# DECOY, Large ribosomal subunit protein mL46, Arabidopsis thaliana

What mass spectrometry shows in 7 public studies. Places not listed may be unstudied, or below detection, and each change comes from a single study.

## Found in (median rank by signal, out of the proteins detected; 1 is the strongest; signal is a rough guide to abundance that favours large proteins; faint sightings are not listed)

- mature pollen | rank 2100 of 3700 (1 study)
- seedling | rank 3500 of 6800 (1 study)
- seed | rank 4600 of 7800 (1 study)
- whole plant | rank 5800 of 10000 (1 study)

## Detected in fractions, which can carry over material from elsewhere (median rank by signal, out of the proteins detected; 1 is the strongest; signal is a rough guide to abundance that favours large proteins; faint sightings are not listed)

- seed, monosomes | rank 740 of 6300 (1 study)
- cell suspension culture, soluble fraction | rank 1400 of 6000 (1 study)

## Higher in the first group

- imbibed (48 h) vs after-ripened seeds, monosomal fraction [seeds of Arabidopsis thaliana accession Col-0]: 3.3-fold (n=3)
- imbibed (48 h) vs after-ripened seeds, monosomal fraction [seeds of Arabidopsis thaliana accession Cvi-0]: 1.7-fold (n=3)

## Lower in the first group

- Cvi-0 vs Col-0, imbibed seeds, monosomal fraction [seeds of Arabidopsis thaliana accession Cvi-0 vs seeds of Arabidopsis thaliana accession Col-0]: 5.9-fold (n=3)

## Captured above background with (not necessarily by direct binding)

- CASP1-TurboID vs plasma membrane TurboID (SYP122) [streptavidin pull-downs from roots of Arabidopsis thaliana seedlings fed biotin]: quantified only in CASP1-TurboID (n=3)